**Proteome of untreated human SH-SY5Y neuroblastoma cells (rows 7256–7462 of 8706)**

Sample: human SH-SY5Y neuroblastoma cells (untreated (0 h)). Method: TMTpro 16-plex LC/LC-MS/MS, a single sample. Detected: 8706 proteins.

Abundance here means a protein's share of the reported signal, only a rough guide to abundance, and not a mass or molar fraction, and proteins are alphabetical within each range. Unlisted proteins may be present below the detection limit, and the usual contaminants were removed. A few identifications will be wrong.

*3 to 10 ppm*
Gene name	Protein name
A0A384NQ31	Epididymis secretory sperm binding protein
AASS	Alpha-aminoadipic semialdehyde synthase, mitochondrial
ABCC2	ATP-binding cassette sub-family C member 2
ACADS	Short-chain specific acyl-CoA dehydrogenase, mitochondrial
ADGRA3	Adhesion G protein-coupled receptor A3
ADGRB3	Adhesion G protein-coupled receptor B3
AMOTL1	Angiomotin-like protein 1
ANKRD39	Ankyrin repeat domain-containing protein 39
ANKRD46	Ankyrin repeat domain-containing protein 46
APBA3	Amyloid-beta A4 precursor protein-binding family A member 3
ARL1	ADP-ribosylation factor-like protein 1
ARSK	Arylsulfatase K
ATCAY	Caytaxin
ATG4B	Cysteine protease ATG4B
ATG4C	Cysteine protease ATG4C
ATP13A3	Cation-transporting ATPase
ATXN1	Ataxin-1
ATXN1L	Ataxin-1-like
ATXN7L3	Ataxin-7-like protein 3
B3GNT2	N-acetyllactosaminide beta-1,3-N-acetylglucosaminyltransferase 2
B4DH18	VPS35 endosomal protein sorting factor-like
B4DTE0	cDNA FLJ57587, highly similar to Synapsin-3
B4DYR8	cDNA FLJ56473, highly similar to Zinc finger and BTB domain-containing protein 38
BDH1	D-beta-hydroxybutyrate dehydrogenase, mitochondrial
BEND7	BEN domain-containing protein 7
BLOC1S3	Biogenesis of lysosome-related organelles complex 1 subunit 3
BMP1	Bone morphogenetic protein 1
BMP7	Bone morphogenetic protein 7
BORCS5	BLOC-1-related complex subunit 5
BORCS8	BLOC-1-related complex subunit 8
BTBD2	BTB/POZ domain-containing protein 2
C4A	Complement C4-A
CACNA1B	Voltage-dependent N-type calcium channel subunit alpha-1B
CCDC61	Centrosomal protein CCDC61
CDYL	Chromodomain Y-like protein
CENPU	Centromere protein U
CEP68	Centrosomal protein of 68 kDa
CGNL1	Cingulin-like protein 1
COL3A1	Collagen alpha-1(III) chain
COQ7	NADPH-dependent 3-demethoxyubiquinone 3-hydroxylase, mitochondrial
CTF1	Cardiotrophin-1
CYB5R2	NADH-cytochrome b5 reductase 2
DCLK3	Serine/threonine-protein kinase DCLK3
DCUN1D2	DCN1-like protein 2
DKFZp451F173	Uncharacterized protein DKFZp451F173
DMWD	Dystrophia myotonica WD repeat-containing protein
DOC2A	Double C2-like domain-containing protein alpha
DOK1	Docking protein 1
DPP8	Dipeptidyl peptidase 8
DSP	Desmoplakin
DUS2	tRNA-dihydrouridine(20) synthase [NAD(P)+]-like
E2F2	Transcription factor E2F2
EEPD1	Endonuclease/exonuclease/phosphatase family domain-containing protein 1
EFCAB7	EF-hand calcium-binding domain-containing protein 7
EIF4EBP2	Eukaryotic translation initiation factor 4E-binding protein 2
ERCC4	DNA repair endonuclease XPF
ESRRG	Estrogen-related receptor gamma
EXOC3L2	Exocyst complex component 3-like protein 2
FAM168A	Protein FAM168A
FAM184A	Protein FAM184A
FANCB	Fanconi anemia group B protein
FASTKD3	FAST kinase domain-containing protein 3, mitochondrial
FBXO28	F-box only protein 28
FCHSD2	F-BAR and double SH3 domains protein 2
FHL3	Four and a half LIM domains protein 3
FLJ00335	FLJ00335 protein
GATD1	Glutamine amidotransferase-like class 1 domain-containing protein 1
GLMN	Glomulin
GNPNAT1	Glucosamine 6-phosphate N-acetyltransferase
GRB10	Growth factor receptor-bound protein 10
GREB1	Protein GREB1
GRIP1	Glutamate receptor-interacting protein 1
H7C417	Mitochondrial 18 kDa protein
HLA-C	HLA class I histocompatibility antigen, C alpha chain
HSBP1	Heat shock factor-binding protein 1
HUS1	Checkpoint protein HUS1
INPP5E	Phosphatidylinositol polyphosphate 5-phosphatase type IV
ITM2C	Integral membrane protein 2C
JAM2	Junctional adhesion molecule B
KBTBD7	Kelch repeat and BTB domain-containing protein 7
KDM4C	Lysine-specific demethylase 4C
KIF26A	Kinesin-like protein KIF26A
KIFC3	Kinesin-like protein KIFC3
KLHDC4	Kelch domain-containing protein 4
KLHL42	Kelch-like protein 42
KXD1	KxDL motif-containing protein 1
LARP6	La-related protein 6
LIN37	Protein lin-37 homolog
LMTK3	Serine/threonine-protein kinase LMTK3
MAP2K5	Dual specificity mitogen-activated protein kinase kinase 5
MDM4	Protein Mdm4
MELK	Maternal embryonic leucine zipper kinase
MICU2	Calcium uptake protein 2, mitochondrial
MID1	E3 ubiquitin-protein ligase Midline-1
MIGA2	Mitoguardin 2
MNT	Max-binding protein MNT
MTRF1	Peptide chain release factor 1, mitochondrial
MTSS2	Protein MTSS 2
MUL1	Mitochondrial ubiquitin ligase activator of NFKB 1
MUS81	Structure-specific endonuclease subunit MUS81
N4BP2L1	NEDD4-binding protein 2-like 1
NAALAD2	N-acetylated-alpha-linked acidic dipeptidase 2
NCEH1	Neutral cholesterol ester hydrolase 1
NEK2	Serine/threonine-protein kinase Nek2
NKAP	NF-kappa-B-activating protein
NR3C1	Glucocorticoid receptor
NRP1	Neuropilin-1
ORC6	Origin recognition complex subunit 6
OSBPL2	Oxysterol-binding protein-related protein 2
OXR1	Oxidation resistance protein 1
PAK5	Serine/threonine-protein kinase PAK 5
PALB2	Partner and localizer of BRCA2
PARP4	Protein mono-ADP-ribosyltransferase PARP4
PBLD	Phenazine biosynthesis-like domain-containing protein
PCDHB14	Protocadherin beta-14
PCDHB3	Protocadherin beta-3
PDCD2	Programmed cell death protein 2
PDE4D	3',5'-cyclic-AMP phosphodiesterase 4D
PHLDA1	Pleckstrin homology-like domain family A member 1
PI4K2B	Phosphatidylinositol 4-kinase type 2-beta
PIGW	Glucosaminyl-phosphatidylinositol-acyltransferase PIGW
PLA2G15	Lysosomal phospholipase A and acyltransferase
PLEKHA7	Pleckstrin homology domain-containing family A member 7
PLEKHA8	Pleckstrin homology domain-containing family A member 8
PLPPR4	Phospholipid phosphatase-related protein type 4
POLI	DNA polymerase iota
POP4	Ribonuclease P protein subunit p29
PTPRJ	Receptor-type tyrosine-protein phosphatase eta
PUSL1	tRNA pseudouridine synthase-like 1
Q6ZQP0	cDNA FLJ46612 fis, clone TKIDN2011051
Q9H224	N-MYC
RAD51AP1	RAD51-associated protein 1
RAD51C	DNA repair protein RAD51 homolog 3
RASAL3	RAS protein activator like-3
RASSF8	Ras association domain-containing protein 8
RBBP8	DNA endonuclease RBBP8
RBPMS	RNA-binding protein with multiple splicing
REPS2	RalBP1-associated Eps domain-containing protein 2
RERE	Arginine-glutamic acid dipeptide repeats protein
RFX1	MHC class II regulatory factor RFX1
RNF167_4843926_394aa	
RNF170	E3 ubiquitin-protein ligase RNF170
ROGDI	Protein rogdi homolog
SBK1	Serine/threonine-protein kinase SBK1
SCFD2	Sec1 family domain-containing protein 2
SCN3A	Sodium channel protein type 3 subunit alpha
SCNM1	Sodium channel modifier 1
SDHD	Succinate dehydrogenase [ubiquinone] cytochrome b small subunit, mitochondrial
SEMA3A	Semaphorin-3A
SERPINB9	Serpin B9
SHB	SH2 domain-containing adapter protein B
SKP2	S-phase kinase-associated protein 2
SLC26A11	Sodium-independent sulfate anion transporter
SLC35E1	Solute carrier family 35 member E1
SLC39A7	Zinc transporter SLC39A7
SLF2	SMC5-SMC6 complex localization factor protein 2
SMAD3	Mothers against decapentaplegic homolog 3
SNRK	SNF-related serine/threonine-protein kinase
SNX16	Sorting nexin-16
SOAT1	Sterol O-acyltransferase 1
SP3	Transcription factor Sp3
SPG21	Maspardin
SPHKAP	A-kinase anchor protein SPHKAP
SPIN2B	Spindlin-2B
SPRED2	Sprouty-related, EVH1 domain-containing protein 2
SREBF2	Sterol regulatory element-binding protein 2
SSBP3	Single-stranded DNA-binding protein 3
STON1	Stonin-1
TAB1	TGF-beta-activated kinase 1 and MAP3K7-binding protein 1
TEX30	Testis-expressed protein 30
TFAP4	Transcription factor AP-4
TIGD3	Tigger transposable element-derived protein 3
TIGD5	Tigger transposable element-derived protein 5
TM9SF1	Transmembrane 9 superfamily member 1
TMCO3	Transmembrane and coiled-coil domain-containing protein 3
TMEM104	Transmembrane protein 104
TMEM160	Transmembrane protein 160
TMEM198	Transmembrane protein 198
TMEM67	Meckelin
TNFAIP1	BTB/POZ domain-containing adapter for CUL3-mediated RhoA degradation protein 2
TNFRSF10B	Tumor necrosis factor receptor superfamily member 10B
TOR2A	Prosalusin
TP53RK	EKC/KEOPS complex subunit TP53RK
TRERF1	Transcriptional-regulating factor 1
TRIM13	E3 ubiquitin-protein ligase TRIM13
TRMT13	tRNA:m(4)X modification enzyme TRM13 homolog
TRPC4	Short transient receptor potential channel 4
UBE2J1	Ubiquitin-conjugating enzyme E2 J1
UQCC4	Ubiquinol-cytochrome c reductase complex assembly factor 4
VIP	VIP peptides
VKORC1L1	Vitamin-K-epoxide reductase (warfarin-sensitive)
VLDLR	Very low-density lipoprotein receptor
VPS37C	Vacuolar protein sorting-associated protein 37C
WDR53	WD repeat-containing protein 53
WDR6	tRNA (34-2'-O)-methyltransferase regulator WDR6
YIF1B	Protein YIF1B
ZBTB14	Zinc finger and BTB domain-containing protein 14
ZFX	Zinc finger X-chromosomal protein
ZFYVE27	Protrudin
ZNF217	Zinc finger protein 217
ZNF227	Zinc finger protein 227
ZNF275	Zinc finger protein 275
ZNF639	Zinc finger protein 639
ZNF668	Zinc finger protein 668
ZNF746	Zinc finger protein 746
ZNF845	Zinc finger protein 845
ZNF865	Zinc finger protein 865